**PHIKZ068 (Q8SD94) in Pseudomonas phage phiKZ**

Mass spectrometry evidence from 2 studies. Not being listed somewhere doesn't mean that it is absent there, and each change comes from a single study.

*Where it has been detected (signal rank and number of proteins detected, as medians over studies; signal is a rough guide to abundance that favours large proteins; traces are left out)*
- cultured cells (Pseudomonas aeruginosa with Pseudomonas phage phiKZ)	no. 410 of 3000 (2 studies, 260 to 560)

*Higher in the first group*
- Pseudomonas aeruginosa cells grown in culture; phiKZ infection (5 min) vs uninfected, without Juk: 11x (n=3)

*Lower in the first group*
- Pseudomonas aeruginosa cells grown in culture; Juk-expressing vs Juk-lacking cells, both infected with phiKZ for 5 min: 6.2x (n=3)